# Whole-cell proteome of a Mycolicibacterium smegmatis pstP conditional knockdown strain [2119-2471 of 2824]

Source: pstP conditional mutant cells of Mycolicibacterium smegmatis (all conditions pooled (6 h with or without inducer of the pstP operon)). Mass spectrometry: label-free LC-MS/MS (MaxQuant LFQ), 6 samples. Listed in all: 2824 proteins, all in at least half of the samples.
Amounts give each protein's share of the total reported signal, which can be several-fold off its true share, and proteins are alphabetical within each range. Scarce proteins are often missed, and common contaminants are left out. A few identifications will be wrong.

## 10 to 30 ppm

| symbol | accession | protein |
| --- | --- | --- |
| aftA | A0R611 | Galactan 5-O-arabinofuranosyltransferase |
| aftC | A0QW28 | Alpha-(1->3)-arabinofuranosyltransferase |
| aftD | A0QPD4 | Alpha-(1->3)-arabinofuranosyltransferase |
| bioB | A0QX70 | Biotin synthase |
| bluB | A0R538 | Cob(II)yrinic acid a,c-diamide reductase |
| bphD | A0QVB5 | Alpha/beta hydrolase fold protein |
| bpoB | A0R2R7 | Hydrolase, alpha/beta fold family protein |
| cobB | A0QVL6 | Hydrogenobyrinate a,c-diamide synthase |
| ctpE | A0R3Y2 | Calcium-transporting ATPase CtpE |
| cydB | A0QXA7 | Cytochrome D ubiquinol oxidase, subunit II |
| cyp126 | A0R4I5 | Cytochrome P450 126 cyp126 |
| cyp136 | A0QR72 | Cytochrome P450 CYP136 |
| dinB1 | A0QX48 | DNA polymerase IV |
| echA1 | A0QUJ1 | Carnitinyl-CoA dehydratase |
| echA19 | A0R4Q3 | Enoyl-CoA hydratase EchA19 |
| egtA | A0R5N1 | Glutamate--cysteine ligase EgtA |
| fadD9 | A0QWI7 | Fatty-acid-CoA ligase FadD9 |
| fadE3 | A0QTW7 | Acyl-CoA dehydrogenase FadE3 |
| fhaB | A0QNG6 | FHA domain-containing protein FhaB |
| folA | A0QVS0 | Dihydrofolate reductase |
| fpg | A0QV21 | Formamidopyrimidine-DNA glycosylase |
| galK | A0QYK6 | Galactokinase |
| galT | A0QYK5 | Galactose-1-phosphate uridylyltransferase |
| gcl | A0R3H6 | Glyoxylate carboligase |
| ggt | A0QWV4 | Gamma-glutamyltransferase |
| hmgA | A0QU48 | Homogentisate 1,2-dioxygenase |
| hutF | A0QRN5 | Formiminoglutamate deiminase |
| hypB | A0QUN5 | Hydrogenase accessory protein HypB |
| iniC | A0QQB7 | Isoniazid inducible protein IniC |
| irpA | A0R543 |  |
| lat | A0QT98 | L-lysine-epsilon aminotransferase |
| lipP | A0R1A3 | Carboxylesterase, putative |
| lys1 | A0R5U1 | Saccharopine dehydrogenase |
| mbtK | A0QU98 | Lysine N-acyltransferase mbtK |
| mce4C | A0R4N6 | MCE-family protein MCE4c |
| mftF | A0QSC1 | Pre-mycofactocin glycosyltransferase |
| miaA | A0QVX9 | tRNA dimethylallyltransferase |
| mmpL4b | A0QPF7 | Mmpl4b |
| mntH | A0R3T6 | Divalent metal cation transporter MntH |
| MSMEG_0058 | A0QNI8 | Secretion protein EspD |
| MSMEG_0074 | A0QNK2 | IS1549, transposase |
| MSMEG_0081 | A0QNK9 | DNA-binding protein |
| MSMEG_0085 | A0QNL3 | PTS system, Fru family protein, IIABC components |
| MSMEG_0118 | A0QNP6 | Zinc finger CGNR domain-containing protein |
| MSMEG_0139 | A0QNR7 | MCE-family protein MCE1f |
| MSMEG_0184 | A0QNW1 | Transferase |
| MSMEG_0222 | A0QNZ9 | Uncharacterized protein |
| MSMEG_0235 | A0QP12 | Probable conserved membrane protein |
| MSMEG_0244 | A0QP21 | Two component response transcriptional regulatory protein prra |
| MSMEG_0247 | A0QP24 | Secreted peptidase |
| MSMEG_0290 | A0QP67 | Diacylglycerol O-acyltransferase |
| MSMEG_0363 | A0QPD8 | TetR-family protein regulatory protein |
| MSMEG_0368 | A0QPE3 | Alanine and proline rich protein |
| MSMEG_0414 | A0QPI9 | Oxidoreductase, 2OG-Fe(II) oxygenase family protein |
| MSMEG_0438 | A0QPL3 | Periplasmic binding protein |
| MSMEG_0448 | A0QPM3 | Transcriptional regulator, MarR family |
| MSMEG_0451 | A0QPM6 | Oxidoreductase, FAD-linked |
| MSMEG_0460 | A0QPN5 | Alpha/beta hydrolase fold |
| MSMEG_0466 | A0QPP1 | Metallopeptidase DUF4344 |
| MSMEG_0480 | A0QPQ5 | Transcriptional regulator, GntR family |
| MSMEG_0484 | A0QPQ9 | Formamidase |
| MSMEG_0491 | A0QPR6 | Transcriptional regulator, LacI family |
| MSMEG_0532 | A0QPV5 | Transcriptional regulator, TetR family protein |
| MSMEG_0537 | A0QPW0 | DUF5313 domain-containing protein |
| MSMEG_0542 | A0QPW5 | Antar domain protein |
| MSMEG_0563 | A0QPY5 | Uncharacterized protein |
| MSMEG_0604 | A0QQ27 | D-isomer specific 2-hydroxyacid dehydrogenase NAD-binding protein |
| MSMEG_0605 | A0QQ28 | Alpha/beta hydrolase |
| MSMEG_0625 | A0QQ49 | AB hydrolase-1 domain-containing protein |
| MSMEG_0642 | A0QQ64 | Binding-protein-dependent transport systems inner membrane component |
| MSMEG_0655 | A0QQ76 | Glucose 1-dehydrogenase, putative |
| MSMEG_0660 | A0QQ81 | Bacterial extracellular solute-binding protein |
| MSMEG_0739 | A0QQF7 | Spou rRNA methylase family protein |
| MSMEG_0753 | A0QQH1 | DUF4878 domain-containing protein |
| MSMEG_0764 | A0QQI2 | Na+/H+ antiporter |
| MSMEG_0767 | A0QQI5 | Lumazine-binding protein |
| MSMEG_0771 | A0QQI9 | Putative oxidoreductase YqjQ |
| MSMEG_0782 | A0QQJ9 | Aminotransferase class III |
| MSMEG_0788 | A0QQK5 | Putative conserved membrane protein |
| MSMEG_0838 | A0QQQ4 | AsnC-family protein transcriptional regulator |
| MSMEG_0846 | A0QQR1 | NADH-ubiquinone oxidoreductase/multisubunit na+/h+ antiporter, d subunit |
| MSMEG_0848 | A0QQR3 | NADH ubiquinone oxidoreductase subunit 5 |
| MSMEG_0895 | A0QQW0 | Bacterial regulatory protein, GntR family protein |
| MSMEG_0898 | A0QQW3 | Ketose-bisphosphate aldolase |
| MSMEG_0926 | A0QQZ1 | DUF2505 domain-containing protein |
| MSMEG_0962 | A0QR26 | TetR-family protein transcriptional regulator |
| MSMEG_0973 | A0QR37 | Conserved membrane protein |
| MSMEG_0986 | A0QR50 | RemM protein |
| MSMEG_0992 | A0QR56 | 2-nitropropane dioxygenase NPD |
| MSMEG_1180 | A0QRN4 | Amidase, hydantoinase/carbamoylase |
| MSMEG_1189 | A0QRP3 | DUF7937 domain-containing protein |
| MSMEG_1218 | A0QRS2 | ABC-type transport system ATP-binding protein II |
| MSMEG_1287 | A0QRY9 | Cyclase/dehydrase superfamily protein |
| MSMEG_1288 | A0QRZ0 | DNA helicase |
| MSMEG_1428 | A0QSC2 | Glucose-methanol-choline oxidoreductase |
| MSMEG_1452 | A0QSE6 | Sulfatase-modifying factor 1 |
| MSMEG_1501 | A0QSJ5 | S-adenosyl-L-methionine-dependent methyltransferase |
| MSMEG_1576 | A0QSR7 | Alpha/beta hydrolase fold |
| MSMEG_1608 | A0QSU9 | Glycosyl transferase |
| MSMEG_1645 | A0QSY4 | NADH:flavin oxidoreductase/NADH oxidase |
| MSMEG_1668 | A0QT06 | Pyridoxamine 5-phosphate oxidase family protein |
| MSMEG_1722 | A0QT58 | Uncharacterized protein |
| MSMEG_1749 | A0QT84 | Luciferase-like protein |
| MSMEG_1763 | A0QT97 | Leucine-responsive regulatory protein |
| MSMEG_1770 | A0QTA4 | CsbD-like domain-containing protein |
| MSMEG_1824 | A0QTF7 | Transcriptional regulator, LytR family protein |
| MSMEG_1827 | A0QTG0 | Hydrolase, nudix family protein, putative |
| MSMEG_1854 | A0QTI2 | Valosin containing protein-1 |
| MSMEG_1855 | A0QTI3 | TPR repeat protein |
| MSMEG_1886 | A0QTL4 | Fatty acid desaturase |
| MSMEG_1904 | A0QTN2 | Acyl-CoA dehydrogenase |
| MSMEG_1936 | A0QTR4 | Peptidase metallopeptidase domain-containing protein |
| MSMEG_1944 | A0QTS2 | Membrane protein |
| MSMEG_2000 | A0QTX6 | SnoaL-like domain-containing protein |
| MSMEG_2006 | A0QTY2 | 2,3-dihydroxybiphenyl 1,2-dioxygenase |
| MSMEG_2025 | A0QTZ9 | Putative IclR family protein transcriptional regulator |
| MSMEG_2048 | A0QU20 | Alcohol dehydrogenase |
| MSMEG_2107 | A0QU76 | DUF4185 domain-containing protein |
| MSMEG_2127 | A0QU97 | Uroporphyrin-III C-methyltransferase |
| MSMEG_2133 | A0QUA3 | DUF190 domain-containing protein |
| MSMEG_2346 | A0QUV2 | Phytoene synthase |
| MSMEG_2361 | A0QUW6 | Phosphoribosylglycinamide formyltransferase |
| MSMEG_2371 | A0QUX5 | Low molecular weight protein antigen 6 |
| MSMEG_2396 | A0QUZ8 | Putative conserved secreted protein |
| MSMEG_2431 | A0QV33 | Amidohydrolase |
| MSMEG_2489 | A0QV90 | Transcriptional regulator, GntR family |
| MSMEG_2493 | A0QV94 | Aminotransferase, class I and II family protein |
| MSMEG_2498 | A0QV99 | DUF3830 domain-containing protein |
| MSMEG_2546 | A0QVE5 | Transcriptional Regulator, GntR family protein |
| MSMEG_2606 | A0QVK5 | ArsR-family protein transcriptional regulator |
| MSMEG_2690 | A0QVT6 | DNA translocase FtsK |
| MSMEG_2696 | A0QVU3 | Putative conserved membrane alanine rich protein |
| MSMEG_2700 | A0QVU7 | DUF3046 domain-containing protein |
| MSMEG_2753 | A0QVZ6 | Conserved transmembrane protein |
| MSMEG_2763 | A0QW06 | dUTPase |
| MSMEG_2764 | A0QW07 | Conserved alanine rich transmembrane protein |
| MSMEG_2767 | A0QW10 | Uncharacterized protein |
| MSMEG_2768 | A0QW11 | Nucleic acid binding OB-fold tRNA/helicase-type |
| MSMEG_2791 | A0QW34 | Pyridoxamine 5-phosphate oxidase family protein |
| MSMEG_2811 | A0QW54 | Hydride transferase 1 |
| MSMEG_2868 | A0QWA0 | Transcriptional regulator, PadR family |
| MSMEG_2901 | A0QWD2 | SnoaL-like domain-containing protein |
| MSMEG_2913 | A0QWE5 | Alpha/beta hydrolase fold protein |
| MSMEG_2975 | A0QWK6 | Metallo-beta-lactamase family protein |
| MSMEG_2982 | A0QWL3 | Extracellular ligand-binding receptor |
| MSMEG_2998 | A0QWM8 | DinB-like domain-containing protein |
| MSMEG_2999 | A0QWM9 | Conserved protein |
| MSMEG_3108 | A0QWY5 | ABC transporter related protein |
| MSMEG_3115 | A0QWZ3 | Regulatory protein, DeoR |
| MSMEG_3137 | A0QX14 | NADH:flavin oxidoreductase/NADH oxidase |
| MSMEG_3139 | A0QX16 | Enoyl-CoA hydratase/isomerase |
| MSMEG_3153 | A0QX30 | Uncharacterized protein |
| MSMEG_3191 | A0QX67 | 2'-5' RNA ligase family protein |
| MSMEG_3236 | A0QXB1 | ABC-type amino acid transport system, permease component |
| MSMEG_3328 | A0QXJ8 | Uncharacterized protein |
| MSMEG_3347 | A0QXL6 | Nitrilase/cyanide hydratase and apolipoprotein N-acyltransferase |
| MSMEG_3494 | A0QY10 | Putative secreted protein |
| MSMEG_3508 | A0QY24 | Hydrolase, alpha/beta hydrolase fold family protein |
| MSMEG_3519 | A0QY34 | 2-nitropropane dioxygenase NPD |
| MSMEG_3536 | A0QY51 | Major facilitator superfamily MFS_1 |
| MSMEG_3542 | A0QY56 | Uncharacterized protein |
| MSMEG_3603 | A0QYB8 | Alcohol dehydrogenase GroES-like protein |
| MSMEG_3751 | A0QYR0 | Cytotoxin/hemolysin, TlyA |
| MSMEG_3761 | A0QYR7 | Clp, N terminal |
| MSMEG_3780 | A0QYT5 | Adenylate and Guanylate cyclase catalytic domain protein |
| MSMEG_3783 | A0QYT7 | Acyl-CoA dehydrogenase |
| MSMEG_3799 | A0QYV4 | Uncharacterized protein |
| MSMEG_3801 | A0QYV6 | CHAT domain-containing protein |
| MSMEG_3806 | A0QYW0 | Winged helix DNA-binding domain-containing protein |
| MSMEG_3817 | A0QYX1 | DUF402 domain-containing protein |
| MSMEG_3829 | A0QYY3 | Alpha/beta hydrolase fold-3 |
| MSMEG_3891 | A0QZ43 | Alpha/beta hydrolase fold protein |
| MSMEG_3905 | A0QZ57 | YlxP-like protein |
| MSMEG_3934 | A0QZ84 | Phosphoenolpyruvate synthase |
| MSMEG_3958 | A0QZA9 | Glyoxalase/bleomycin resistance protein/dioxygenase |
| MSMEG_4022 | A0QZH0 | TetR-family protein transcriptional regulator |
| MSMEG_4029 | A0QZH7 | Zinc finger CGNR domain-containing protein |
| MSMEG_4034 | A0QZI2 | NAD dependent epimerase/dehydratase family protein |
| MSMEG_4057 | A0QZK5 | Transcriptional regulator, GntR family protein |
| MSMEG_4123 | A0QZR7 | 3-hydroxyisobutyrate dehydrogenase |
| MSMEG_4126 | A0QZS0 | Hydrolase, isochorismatase family protein |
| MSMEG_4165 | A0QZV7 | Benzaldehyde dehydrogenase II |
| MSMEG_4172 | A0QZW4 | D-ribose-binding periplasmic protein |
| MSMEG_4183 | A0QZX4 | HAD-superfamily hydrolase subfamily IA, variant 3 |
| MSMEG_4195 | A0QZY6 | Uncharacterized protein |
| MSMEG_4202 | A0QZZ2 | Serine-threonine protein kinase |
| MSMEG_4215 | A0R004 | Erythromycin esterase |
| MSMEG_4239 | A0R028 | LppM protein |
| MSMEG_4248 | A0R037 | 1-acylglycerol-3-phosphate O-acyltransferase |
| MSMEG_4250 | A0R039 | Arsenite transporting ATPase |
| MSMEG_4288 | A0R078 | Integral membrane protein |
| MSMEG_4300 | A0R089 | Transcription regulator AmtR |
| MSMEG_4334 | A0R0C1 | Flavoprotein |
| MSMEG_4347 | A0R0D4 | SAM dependent carboxyl methyltransferase |
| MSMEG_4353 | A0R0E0 | Uncharacterized protein |
| MSMEG_4366 | A0R0F3 | Serine/threonine-protein kinase PknD |
| MSMEG_4502 | A0R0T7 | Ribosomal RNA small subunit methyltransferase E |
| MSMEG_4559 | A0R0Z2 | ABC transporter, membrane spanning protein |
| MSMEG_4577 | A0R108 | DegV family protein |
| MSMEG_4707 | A0R1C9 | Alpha/beta hydrolase fold protein |
| MSMEG_4708 | A0R1D0 | Putative methyltransferase |
| MSMEG_4711 | A0R1D3 | Pyruvate dehydrogenase E1 component (Beta subunit) PdhB |
| MSMEG_4712 | A0R1D4 | Pyruvate dehydrogenase E1 component (Alpha subunit) PdhA |
| MSMEG_4731 | A0R1F2 | Acyl-CoA synthase |
| MSMEG_4737 | A0R1F8 | Polysaccharide pyruvyl transferase domain-containing protein |
| MSMEG_4745 | A0R1G6 | ErfK/YbiS/YcfS/YnhG family protein |
| MSMEG_4827 | A0R1P5 | Aminoglycoside phosphotransferase |
| MSMEG_4966 | A0R229 | CalU12 protein |
| MSMEG_4968 | A0R231 | Two-component system sensor kinase |
| MSMEG_4970 | A0R233 | Adhesin domain-containing protein |
| MSMEG_4972 | A0R235 | Acetyltransferase |
| MSMEG_4973 | A0R236 | Glyoxalase/bleomycin resistance protein/dioxygenase |
| MSMEG_4995 | A0R258 | Oligopeptide transport system permease protein AppB |
| MSMEG_4998 | A0R262 | Hydrolase, alpha/beta fold family protein |
| MSMEG_5002 | A0R266 | Conserved hydrolase |
| MSMEG_5024 | A0R287 | T/U mismatch-specific DNA glycosylase |
| MSMEG_5031 | A0R294 | Uracil-DNA glycosylase superfamily protein |
| MSMEG_5032 | A0R295 | Putative transcriptional regulator |
| MSMEG_5101 | A0R2G1 | ESX-1 secretion-associated protein |
| MSMEG_5118 | A0R2H6 | NUDIX hydrolase |
| MSMEG_5124 | A0R2I2 | 2,4-dienoyl-coA reductase |
| MSMEG_5159 | A0R2L7 | DNA-binding response regulator, putative |
| MSMEG_5172 | A0R2N0 | Uncharacterized protein |
| MSMEG_5210 | A0R2R9 | Alpha/beta hydrolase fold protein |
| MSMEG_5218 | A0R2S6 | Putative ester cyclase |
| MSMEG_5228 | A0R2T6 | 3-beta hydroxysteroid dehydrogenase/isomerase |
| MSMEG_5272 | A0R2Y0 | Conserved exported protein |
| MSMEG_5284 | A0R2Z2 | Patatin |
| MSMEG_5298 | A0R307 | Uncharacterized protein |
| MSMEG_5308 | A0R316 | Seven-bladed beta-propeller protein MSMEG_5308 |
| MSMEG_5315 | A0R323 | Gp35 protein |
| MSMEG_5325 | A0R334 | Uncharacterized protein |
| MSMEG_5338 | A0R344 | Regulatory protein, MarR |
| MSMEG_5340 | A0R346 | TetR-family protein transcriptional regulator |
| MSMEG_5345 | A0R351 | Glycosyl hydrolases family protein 16 |
| MSMEG_5376 | A0R381 | Peptidase |
| MSMEG_5388 | A0R391 | Transposase |
| MSMEG_5424 | A0R3C6 | Transcriptional regulator, TetR family protein |
| MSMEG_5475 | A0R3H5 | Acetate operon repressor |
| MSMEG_5479 | A0R3H9 | Type I antifreeze protein |
| MSMEG_5490 | A0R3J0 | Exopolyphosphatase |
| MSMEG_5514 | A0R3L3 | Lipoprotein LpqN |
| MSMEG_5574 | A0R3S1 | Substrate binding protein |
| MSMEG_5584 | A0R3T1 | Short chain dehydrogenase |
| MSMEG_5590 | A0R3T8 | Putative glutamate--cysteine ligase 2-3 |
| MSMEG_5617 | A0R3W3 | FHA domain containing protein |
| MSMEG_5629 | A0R3X5 | SMP-30/Gluconolactonase/LRE-like region domain-containing protein |
| MSMEG_5645 | A0R3Z1 | ABC transporter domain-containing protein |
| MSMEG_5668 | A0R414 | Putative transcriptional regulator |
| MSMEG_5678 | A0R423 | Glyoxalase/bleomycin resistance protein/dioxygenase |
| MSMEG_5699 | A0R444 | ThiS family protein |
| MSMEG_5741 | A0R486 | DUF218 domain-containing protein |
| MSMEG_5817 | A0R4F7 | Bacterial SCP orthologue domain-containing protein |
| MSMEG_5838 | A0R4H7 | TetR family transcriptional regulator |
| MSMEG_5897 | A0R4N5 | MCE-family protein MCE4d |
| MSMEG_5988 | A0R4X6 | Uncharacterized protein |
| MSMEG_6017 | A0R503 | Aminotransferase |
| MSMEG_6031 | A0R518 | Putative short-chain type dehydrogenase/reductase MSMEG_6031/MSMEI_5872 |
| MSMEG_6054 | A0R539 | UPF0271 protein MSMEG_6054 |
| MSMEG_6064 | A0R548 | Lipoprotein |
| MSMEG_6087 | A0R570 | Beta-lactamase |
| MSMEG_6095 | A0R578 | D-amino acid deaminase |
| MSMEG_6125 | A0R5A9 | Transcriptional regulator, LysR family |
| MSMEG_6126 | A0R5A8 | D-isomer specific 2-hydroxyacid dehydrogenase |
| MSMEG_6131 | A0R5B4 | Magnesium or manganese-dependent protein phosphatase |
| MSMEG_6138 | A0R5C1 | Metallopeptidase |
| MSMEG_6163 | A0R5E5 | Rv3651-like N-terminal domain-containing protein |
| MSMEG_6173 | A0R5F5 | Morphological differentiation-associated protein |
| MSMEG_6197 | A0R5H9 | Diaminopimelate decarboxylase |
| MSMEG_6233 | A0R5L4 | Metallo-beta-lactamase domain-containing protein |
| MSMEG_6236 | A0R5L8 | Response regulator, two-component system |
| MSMEG_6243 | A0R5M4 | Response regulator receiver domain protein |
| MSMEG_6293 | A0R5S3 | Transcriptional regulator, TetR family |
| MSMEG_6300 | A0R5T0 | Transcriptional regulator, GntR family protein |
| MSMEG_6303 | A0R5T4 | Carboxylic ester hydrolase |
| MSMEG_6305 | A0R5T5 | Uncharacterized protein |
| MSMEG_6361 | A0R5Y7 | Transcriptional regulator, MarR family |
| MSMEG_6411 | A0R636 | Uncharacterized protein |
| MSMEG_6450 | A0R675 | Uncharacterized protein |
| MSMEG_6474 | A0R699 | Nucleoside-diphosphate-sugar epimerase |
| MSMEG_6475 | A0R6A0 | SnoaL-like domain-containing protein |
| MSMEG_6478 | A0R6A3 | Putative cytochrome P450 135B1 |
| MSMEG_6484 | A0R6A9 | Glycosyl transferase |
| MSMEG_6486 | A0R6B1 | Oxidoreductase, FAD/FMN-binding |
| MSMEG_6580 | A0R6K4 | Transcriptional regulator family protein |
| MSMEG_6588 | A0R6L1 | Fumarylacetoacetate |
| MSMEG_6592 | A0R6L5 | Short-chain dehydrogenase/reductase SDR |
| MSMEG_6593 | A0R6L7 | ATP-binding protein |
| MSMEG_6603 | A0R6M6 | NADH:flavin oxidoreductase/nadh oxidase |
| MSMEG_6605 | A0R6M7 | PadR-like family transcriptional regulator |
| MSMEG_6687 | A0R6V7 | Aldehyde dehydrogenase |
| MSMEG_6690 | A0R6W0 | Glutamine amidotransferase class-I |
| MSMEG_6705 | A0R6X4 | IclR family transcriptional regulator |
| MSMEG_6720 | A0R6Z0 | Epoxide hydrolase |
| MSMEG_6723 | A0R6Z3 | Para-aminobenzoate synthase |
| MSMEG_6748 | A0R718 | ABC transporter related protein |
| MSMEG_6784 | A0R754 | Beta-lactamase |
| MSMEG_6863 | A0R7C9 | Class II aldolase/adducin |
| MSMEG_6874 | A0R7D8 | Aldehyde Dehydrogenase |
| MSMEG_6914 | A0R7H3 | Mannosylglycerate hydrolase MGH1-like glycoside hydrolase domain-containing protein |
| MSMEG_6928 | A0R7I4 | Secreted protein |
| nuoC | A0QU34 | NADH-quinone oxidoreductase subunit C |
| nuoD | A0QU33 | NADH-quinone oxidoreductase subunit D |
| nuoF | A0QU31 | NADH-quinone oxidoreductase subunit F |
| pbpA | A0QNG3 | Peptidoglycan D,D-transpeptidase PbpA |
| pE | Q2M5K2 | Acyltransferase PE |
| PE35 | A0QNJ3 | Uncharacterized PE family protein PE35 |
| pimA | A0QWG6 | Phosphatidyl-myo-inositol mannosyltransferase |
| pks5 | A0R1E8 | Mycocerosic acid synthase-like polyketide synthase |
| prmC | A0R213 | Release factor glutamine methyltransferase |
| purN | A0R3L5 | Phosphoribosylglycinamide formyltransferase |
| rbsK | A0R116 | Ribokinase |
| recC | A0QS30 | RecBCD enzyme subunit RecC |
| rhaD | A0QQ13 | Rhamnulose-1-phosphate aldolase/alcohol dehydrogenase |
| rnpA | A0R7J9 | Ribonuclease P protein component |
| rpmI | A0QYU7 | Large ribosomal subunit protein bL35 |
| rsmG | A0R7J5 | Ribosomal RNA small subunit methyltransferase G |
| sap | Q3L889 | Sigma associated protein |
| sdaA | A0QXV6 | L-serine ammonia-lyase |
| senX3 | A0QR01 | Sensor-like histidine kinase SenX3 |
| tadA | A0R5V6 | tRNA-specific adenosine deaminase |
| vapB | A0QRY5 | Antitoxin VapB |
| vapC | A0QRY6 | Ribonuclease VapC |

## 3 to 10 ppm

| symbol | accession | protein name |
| --- | --- | --- |
| aroE | A0QWQ7 | Shikimate 5-dehydrogenase AroE |
| atzF | A0QUF4 | Allophanate hydrolase |
| ephC | A0QTX4 | Epoxide hydrolase EphC |
| fdhD | A0R194 | Sulfurtransferase FdhD |
| MSMEG_0049 | A0QNH9 | Pirin domain protein |
| MSMEG_0069 | A0QNJ9 | Translation initiation factor IF-2 protein |
| MSMEG_0712 | A0QQD2 | Transcriptional regulator, TetR family |
| MSMEG_1221 | A0QRS5 | Rifampin ADP-ribosyl transferase |
| MSMEG_1336 | A0QS38 | Flavohemoprotein (Hemoglobin-like protein) (Flavohemoglobin) (Nitric oxide dioxygenase) (NO oxygenase) (NOD) |
| MSMEG_1506 | A0QSK0 | TetR-family transcriptional regulator |
| MSMEG_1905 | A0QTN3 | Acyl-CoA dehydrogenase |
| MSMEG_1961 | A0QTT9 | ESX-1 secretion-associated protein EspA/EspE-like domain-containing protein |
| MSMEG_1963 | A0QTU1 | Putative transcriptional regulatory protein |
| MSMEG_2459 | A0QV61 | ABC transporter |
| MSMEG_3074 | A0QWV2 | Low molecular weight protein antigen 6 PH domain-containing protein |
| MSMEG_3345 | A0QXL4 | Transcriptional regulator, GntR family protein |
| MSMEG_3472 | A0QXY8 | Uracil phosphoribosyltransferase |
| MSMEG_3682 | A0QYJ6 | Lipolytic enzyme, G-D-S-L |
| MSMEG_3942 | A0QZ93 | Adenylate kinase |
| MSMEG_4662 | A0R187 | Deoxyribose-phosphate aldolase superfamily protein |
| MSMEG_5307 | A0R315 | TetR-family protein transcriptional regulator |
| MSMEG_5523 | A0R3M2 | Peptidase |
| MSMEG_5924 | A0R4R2 | Lipoprotein LpqN |
| MSMEG_6160 | A0R5E2 | ATP-dependent rna helicase, dead/deah box family protein |
| MSMEG_6186 | A0R5G8 | Putative membrane-anchored thioredoxin-like protein (Thiol-disulfide interchange related protein) |
| MSMEG_6842 | A0R7A8 | 2,2-dialkylglycine decarboxylase |
| MSMEG_6862 | A0R7C8 | Putative transcription regulator |
| mtc28 | A0R7H6 | Proline rich secreted protein Mtc28 |
| nhaA | A0QW18 | Na(+)/H(+) antiporter NhaA |
| rfbD | A0R5Z3 | O-antigen export system, permease protein |